**Glycine max LOC100776683, Uncharacterized protein**

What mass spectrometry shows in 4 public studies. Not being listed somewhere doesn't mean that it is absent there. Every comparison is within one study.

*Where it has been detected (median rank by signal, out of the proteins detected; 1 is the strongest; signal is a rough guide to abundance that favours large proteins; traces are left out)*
• root  rank 820 of 5500 (1 study)
• leaf  rank 1300 of 7200 (1 study)
• radicle  rank 980 of 3100 (1 study)
• alternative protein food  rank 1400 of 4300 (1 study)